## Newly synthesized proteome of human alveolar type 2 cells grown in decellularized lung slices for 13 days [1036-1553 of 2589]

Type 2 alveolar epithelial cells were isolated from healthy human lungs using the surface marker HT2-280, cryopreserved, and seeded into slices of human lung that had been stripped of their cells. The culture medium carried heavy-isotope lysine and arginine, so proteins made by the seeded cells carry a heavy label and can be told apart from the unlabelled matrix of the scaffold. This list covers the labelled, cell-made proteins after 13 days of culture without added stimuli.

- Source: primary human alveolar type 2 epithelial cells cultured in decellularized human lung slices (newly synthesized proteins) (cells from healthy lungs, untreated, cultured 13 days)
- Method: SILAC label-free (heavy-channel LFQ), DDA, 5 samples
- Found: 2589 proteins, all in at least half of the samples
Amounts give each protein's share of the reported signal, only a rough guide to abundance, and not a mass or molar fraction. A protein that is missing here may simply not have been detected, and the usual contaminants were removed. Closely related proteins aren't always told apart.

- RSU1	140 ppm, detected in 4 of 5
- SNX3	140 ppm
- PGM1	140 ppm
- EPS8L2	140 ppm
- TWF1	140 ppm
- ETHE1	130 ppm
- USP14	130 ppm
- SLK	130 ppm
- EIF3C/EIF3CL	130 ppm
- VPS35	130 ppm
- SRI	130 ppm
- SKIC2	130 ppm, detected in 4 of 5
- TIMM13	130 ppm
- MYO6	130 ppm
- CBX3	130 ppm
- CARMIL1	130 ppm, detected in 4 of 5
- OPA1	130 ppm
- SSR1	130 ppm
- DIABLO	130 ppm
- CD2AP	130 ppm
- SSR4	130 ppm
- SULT1A1/SULT1A2	130 ppm
- SERPINB6	130 ppm
- ICAM1	130 ppm
- SLC7A5	130 ppm
- TIMP3	130 ppm
- CZIB	130 ppm
- EIF4A3	130 ppm
- COL2A1	130 ppm, detected in 3 of 5
- UPP1	130 ppm
- CAV2	130 ppm
- FXR1	130 ppm
- TXN2	130 ppm
- RARS1	130 ppm
- ECHDC3	130 ppm
- FMOD	130 ppm
- DDX19B/DDX19A	130 ppm
- EPHX1	130 ppm
- DYNC1LI2	130 ppm
- HAGH	130 ppm, detected in 4 of 5
- DBNL	130 ppm
- LGMN	130 ppm
- BCLAF1	130 ppm
- PGP	130 ppm
- TRIP10	130 ppm
- GSS	130 ppm
- VAMP3	130 ppm
- LMAN2	130 ppm
- METAP1	130 ppm
- FUBP3	130 ppm
- PSMB4	130 ppm
- GMPPB	120 ppm
- EIF3L	120 ppm
- ACIN1	120 ppm
- REEP5	120 ppm
- CCDC6	120 ppm
- GMPR2	120 ppm
- ATP6V1F	120 ppm
- ECI1	120 ppm
- TOMM70	120 ppm
- ME1	120 ppm
- NDUFV2	120 ppm
- SF3B5	120 ppm
- COX6B1	120 ppm
- MBNL1	120 ppm
- DHX9	120 ppm
- ARL8B/ARL8A	120 ppm
- SEC61A1	120 ppm
- KPNA3	120 ppm
- UBAP2L	120 ppm
- LPP	120 ppm
- SERPINB2	120 ppm
- PCK2	120 ppm
- PRPS2	120 ppm
- IGLL5/IGLC1	120 ppm
- NDUFS4	120 ppm, detected in 4 of 5
- LAMTOR1	120 ppm
- ACSF2	120 ppm
- HMGCL	120 ppm
- MTDH	120 ppm
- PPP1R7	120 ppm
- PRXL2A	120 ppm
- KGD4	120 ppm
- RBM3	120 ppm
- ITGA3	120 ppm
- PCYOX1	120 ppm
- SBDS	120 ppm
- SEC23A	120 ppm
- PICALM	120 ppm
- DDX5	120 ppm
- HARS1	120 ppm
- EDF1	120 ppm
- NDUFS5	120 ppm
- MAPK1	120 ppm
- PAPPA	120 ppm, detected in 3 of 5
- SNX2	120 ppm
- NNT	120 ppm
- TRIM28	120 ppm
- RPL36	120 ppm
- EIF3H	120 ppm
- NDUFS3	120 ppm
- CNPY3	110 ppm
- PSMB2	110 ppm
- CTSA	110 ppm
- KPNA1	110 ppm
- PAK2	110 ppm
- BCCIP	110 ppm
- PTGFRN	110 ppm
- ENSA	110 ppm
- IARS2	110 ppm
- ATP6V1E1	110 ppm
- LRRC47	110 ppm
- ATP6V0D1	110 ppm
- PXN	110 ppm
- SEC22B	110 ppm
- PTPN1	110 ppm
- ACAA2	110 ppm
- FBP1	110 ppm
- ACSS2	110 ppm
- GIPC1	110 ppm
- ERLIN2	110 ppm
- ATAD3A	110 ppm
- HNRNPH2	110 ppm
- PSMD10	110 ppm
- SLC34A2	110 ppm
- NIPSNAP2	110 ppm
- DNAJB11	110 ppm
- MAP2	110 ppm
- ATP6V1G1	110 ppm
- ITPA	110 ppm
- NHP2	110 ppm, detected in 4 of 5
- GUK1	110 ppm
- ALOX15B	110 ppm
- UCHL1	110 ppm
- SRSF9	110 ppm
- GGH	110 ppm
- SEPTIN8	110 ppm
- SEC61B	110 ppm
- GNG12	110 ppm
- NUP62	110 ppm
- TRIP6	110 ppm
- EIF3F	110 ppm
- SDC4	110 ppm
- LYPLA2	110 ppm
- COPS5	110 ppm
- AGFG1	110 ppm
- SAFB	110 ppm
- USO1	110 ppm
- JPT2	110 ppm
- SH3GL1	110 ppm
- NUCB2	110 ppm
- SDC1	110 ppm
- NAA50	110 ppm
- LSM2	110 ppm
- SNRNP70	110 ppm
- SCIN	110 ppm, detected in 4 of 5
- CLIC2	110 ppm
- PMPCB	110 ppm
- ABI1	110 ppm
- STAM	110 ppm
- ENAH	110 ppm
- EIF5	110 ppm
- CARHSP1	110 ppm, detected in 3 of 5
- PMPCA	110 ppm
- EIF3A	110 ppm
- UTRN	110 ppm
- NDUFA7	110 ppm
- LUC7L3	110 ppm
- SCO1	110 ppm, detected in 4 of 5
- IFI16	110 ppm
- PTGDS	110 ppm
- PKP3	110 ppm
- MTX2	110 ppm
- CD55	110 ppm
- PDHX	110 ppm
- RUFY1	110 ppm, detected in 4 of 5
- GSPT2	110 ppm
- TMPO	110 ppm
- APRT	100 ppm
- HLA-C	100 ppm
- USP5	100 ppm
- NAPA	100 ppm
- CLIP1	100 ppm
- UPF1	100 ppm
- PEA15	100 ppm
- RCN2	100 ppm
- PIGR	100 ppm
- EPCAM	100 ppm
- HYPK	100 ppm
- TST	100 ppm
- FDXR	100 ppm
- OLFML1	100 ppm
- U2AF1	100 ppm
- GGCT	100 ppm
- TBCB	100 ppm
- GDI1	100 ppm
- SRXN1	100 ppm, detected in 4 of 5
- SUGT1	100 ppm
- NPTN	100 ppm
- UBR4	100 ppm, detected in 4 of 5
- AHSA1	100 ppm
- AKR7A2	100 ppm
- UBE2D2/UBE2D3/UBE2D4/…	100 ppm
- ATP5MF	100 ppm
- IDH3G	100 ppm
- DKK1	100 ppm
- TJP2	100 ppm
- DLG1	100 ppm
- PRMT1	100 ppm
- DHRS9	99 ppm
- AGR3	99 ppm
- ARFIP1	99 ppm
- RCC1	99 ppm
- IARS1	99 ppm
- EMD	99 ppm
- GLG1	99 ppm, detected in 4 of 5
- SAFB2	99 ppm
- PARP4	98 ppm
- CA4	98 ppm
- PCSK2	98 ppm
- SUN2	98 ppm
- SUSD2	98 ppm
- CLIC6	98 ppm
- UBXN1	97 ppm
- HMGA2	97 ppm
- CAND1	97 ppm
- MFGE8	97 ppm
- ACOT9	97 ppm
- NDRG1	97 ppm
- AK4	97 ppm
- RPS6KA1	97 ppm
- LSM8	97 ppm
- NUP214	97 ppm, detected in 4 of 5
- SF3A1	97 ppm
- IGF2BP2	97 ppm
- XPO1	97 ppm
- LANCL1	97 ppm
- LYPLA1	97 ppm
- NAA10	97 ppm
- F11R	97 ppm
- TOLLIP	96 ppm
- PPP4C	96 ppm
- PGLS	96 ppm
- SFXN1	96 ppm
- BUB3	96 ppm
- GCSH	96 ppm
- PDCD10	96 ppm
- DNASE2	96 ppm
- PDCD6	95 ppm
- MYO1D	95 ppm
- GPRC5A	95 ppm
- SLC2A1	95 ppm
- BRCC3	95 ppm
- TSTD1	95 ppm
- PACSIN3	95 ppm
- MCTS1	95 ppm, detected in 4 of 5
- DDX6	94 ppm
- MAT2B	94 ppm
- DYNLRB1/DYNLRB2	94 ppm
- PCBD1	94 ppm
- PTGR1	94 ppm
- CSNK2B	94 ppm
- PSPC1	94 ppm
- CRK	94 ppm
- DNAJC3	93 ppm
- TNPO1	93 ppm
- SELENOF	93 ppm
- UNC45A	93 ppm, detected in 4 of 5
- SHMT1	93 ppm
- PSMD6	93 ppm
- GBE1	93 ppm
- SYNJ2BP	92 ppm, detected in 4 of 5
- CNN2	92 ppm
- PTRH2	92 ppm
- DCTN1	92 ppm
- HMOX2	92 ppm
- TTLL12	91 ppm
- DHCR7	91 ppm
- CA2	91 ppm, detected in 4 of 5
- CSNK2A1/CSNK2A3	91 ppm
- CXCL17	91 ppm
- DUSP3	91 ppm
- SNRPE	91 ppm
- STX7	90 ppm
- NUDCD2	90 ppm
- MIX23	90 ppm
- FARSA	90 ppm, detected in 4 of 5
- WDR77	90 ppm
- SF3A2	90 ppm
- VWA1	90 ppm
- ACP1	90 ppm
- YAP1	90 ppm
- GSTK1	90 ppm
- AP1B1	90 ppm
- ATP5MK	89 ppm
- HPRT1	89 ppm
- SNRNP40	89 ppm
- DTYMK	89 ppm
- TMX1	89 ppm
- GMPS	89 ppm
- ECI2	89 ppm
- OCIAD2	89 ppm
- UBE2K	89 ppm
- SRM	89 ppm
- CSDE1	89 ppm
- PFDN4	88 ppm, detected in 4 of 5
- CHCHD6	88 ppm
- NDUFB7	88 ppm
- NASP	88 ppm
- SIAE	88 ppm
- TCEA1	88 ppm
- FUCA1	88 ppm
- HSPA4L	88 ppm
- NT5C2	88 ppm
- CCDC124	88 ppm
- COPS6	87 ppm
- CYB5B	87 ppm
- PSMD13	87 ppm
- DSG2	87 ppm
- PDAP1	87 ppm
- VBP1	87 ppm
- NAXE	87 ppm
- SCARB2	87 ppm
- RTRAF	87 ppm
- ACSL1	87 ppm
- METAP2	86 ppm
- STX12	86 ppm, detected in 4 of 5
- PML	86 ppm
- BAIAP2	86 ppm
- RPL13A/RPL13AP3	86 ppm
- HEBP1	86 ppm
- TWF2	86 ppm
- COL16A1	86 ppm
- EEA1	86 ppm
- HP1BP3	86 ppm
- TUBB3	86 ppm, detected in 4 of 5
- DHRS4	86 ppm
- NDUFA10	86 ppm
- LACTB2	86 ppm
- MCCC1	85 ppm
- H2AC21	85 ppm, detected in 4 of 5
- GRB2	85 ppm
- FAM114A2	85 ppm, detected in 3 of 5
- NUMA1	85 ppm
- CAMK2D	85 ppm
- DDB1	85 ppm
- DHX15	85 ppm
- COL4A3	85 ppm
- SEC24C	84 ppm
- TACO1	84 ppm
- ITGB6	84 ppm
- TIAL1	84 ppm, detected in 4 of 5
- ARPC1A	84 ppm
- TSFM	84 ppm
- NOP10	84 ppm, detected in 4 of 5
- EIF4A2	84 ppm
- HSPH1	84 ppm
- SPCS2	84 ppm
- MEF2C/MEF2A/MEF2D	84 ppm, detected in 3 of 5
- NSF	84 ppm
- EIF3D	84 ppm
- UBE2I	83 ppm
- PCNT	83 ppm, detected in 4 of 5
- SMAP	83 ppm
- NT5E	83 ppm
- HIBCH	83 ppm
- ATOX1	83 ppm, detected in 4 of 5
- SLC1A5	83 ppm
- IPO7	83 ppm
- TOMM6	83 ppm
- KLC1	83 ppm
- PSMD12	83 ppm
- GAA	83 ppm
- PI4K2A	83 ppm, detected in 4 of 5
- SLC4A1	83 ppm
- SLC44A2	83 ppm
- NOP58	83 ppm
- PABPC4	82 ppm
- CBX5	82 ppm
- SGCD	82 ppm, detected in 4 of 5
- MISP	82 ppm
- SDSL	82 ppm
- RNPEP	81 ppm
- DENR	81 ppm
- MCCC2	81 ppm
- IDH3B	81 ppm
- FBLN1	81 ppm
- CYFIP1	81 ppm
- COPG1	81 ppm
- ASPH	81 ppm
- NDUFS2	81 ppm
- ATP5MG	81 ppm
- FAHD2A/FAHD2B	81 ppm
- FAM120A	80 ppm
- NDUFB1	80 ppm, detected in 4 of 5
- MRPS31	80 ppm
- MEAK7	80 ppm, detected in 4 of 5
- SPINT1	80 ppm
- ERMP1	80 ppm
- ALDH18A1	80 ppm
- HGS	80 ppm
- GET3	80 ppm
- DYNC1H1	79 ppm
- POR	79 ppm
- DCXR	79 ppm
- CCAR2	79 ppm
- PSMD1	79 ppm
- RBMXL1	79 ppm, detected in 4 of 5
- SEC14L2	79 ppm
- NDUFA2	79 ppm
- VTA1	79 ppm
- TBL2	78 ppm
- ERGIC1	78 ppm
- TTC1	78 ppm
- SRRT	78 ppm
- ACBD3	78 ppm
- RAI14	78 ppm
- ATAD3B	78 ppm
- COPA	78 ppm
- PON2	78 ppm
- VILL	78 ppm
- BPNT1	78 ppm
- UBA3	77 ppm
- ACOT13	77 ppm
- SGTA	77 ppm
- OCIAD1	77 ppm
- DCTD	77 ppm
- TXNRD2	77 ppm
- FLNC	77 ppm
- EHD4	77 ppm
- HDGFL2	77 ppm
- NFU1	76 ppm
- CMBL	76 ppm
- SF3B4	76 ppm
- QDPR	76 ppm
- PHF5A	76 ppm
- BRK1	76 ppm
- AHCYL1	76 ppm
- SCRIB	76 ppm, detected in 4 of 5
- NOMO1/NOMO3/NOMO2	76 ppm
- AIMP2	76 ppm
- NDUFA9	76 ppm
- SHTN1	75 ppm
- BAG2	75 ppm
- PGAM5	75 ppm
- CTSS	75 ppm
- MGST3	75 ppm
- VSTM2L	75 ppm, detected in 4 of 5
- TOMM40	75 ppm
- FAM162A	75 ppm, detected in 4 of 5
- HLA-DRB1	75 ppm
- PPP2R2A	75 ppm
- MARS1	75 ppm
- CYRIB	75 ppm
- SAMM50	74 ppm
- ACO1	74 ppm
- TOR1AIP1	74 ppm
- SCAMP2	74 ppm
- TCIRG1	74 ppm
- ABCD3	74 ppm
- PSMD7	74 ppm
- ACAD9	74 ppm
- ALPL	74 ppm
- ZNF207	74 ppm
- COPB1	74 ppm
- FEN1	74 ppm
- PC	74 ppm
- UGGT1	74 ppm
- TMED3	74 ppm
- PRKRA	74 ppm, detected in 4 of 5
- SDF2L1	73 ppm
- BDH2	73 ppm
- ABCE1	73 ppm
- QARS1	73 ppm
- GNAI3	73 ppm, detected in 4 of 5
- NUCKS1	73 ppm, detected in 3 of 5
- TSNAX	73 ppm
- ARL3	73 ppm
- CDA	73 ppm
- MRPL44	73 ppm, detected in 4 of 5
- RHOC	73 ppm
- ASS1	72 ppm
- TIMM44	72 ppm, detected in 4 of 5
- SDR16C5	72 ppm
- GYG1	72 ppm
- PGM3	72 ppm
- RAB18	71 ppm
- ATP2B4	71 ppm
- UCHL5	71 ppm
- SLC25A4	71 ppm
- ARHGEF1	71 ppm
- COA3	71 ppm, detected in 4 of 5
- ADAR	71 ppm
- WFDC2	71 ppm, detected in 4 of 5
- NFS1	71 ppm
- MAGT1	71 ppm
- DNAJA1	71 ppm
- EGFR	71 ppm
- EPDR1	71 ppm, detected in 4 of 5
- CIRBP	71 ppm
- CLIC3	71 ppm
- EIF3K	70 ppm
- IGFBP7	70 ppm
- SPATS2L	70 ppm
- EIF3E	70 ppm
- SPCS3	70 ppm
- DTD1	70 ppm
- EPS15L1	70 ppm
- PLA2G2A	70 ppm, detected in 4 of 5
- GNPDA1	70 ppm
- GCLM	70 ppm
- RAB8A	70 ppm
- MRPS22	70 ppm
- SAR1A	70 ppm
- KRAS	70 ppm
- IDI1	70 ppm
- POLDIP2	69 ppm
- OSTF1	69 ppm